# LOC100807970 Glucose-6-phosphate 1-epimerase, Glycine max

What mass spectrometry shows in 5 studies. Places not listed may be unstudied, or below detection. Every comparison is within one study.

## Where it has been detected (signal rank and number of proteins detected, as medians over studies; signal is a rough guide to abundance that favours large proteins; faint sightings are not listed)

- root	#1600 of 5500 (1 study)
- radicle	#1600 of 3100 (1 study)
- alternative protein food	#2100 of 4300 (1 study)
- seed	#2100 of 3500 (1 study)
- leaf	#4500 of 7200 (1 study)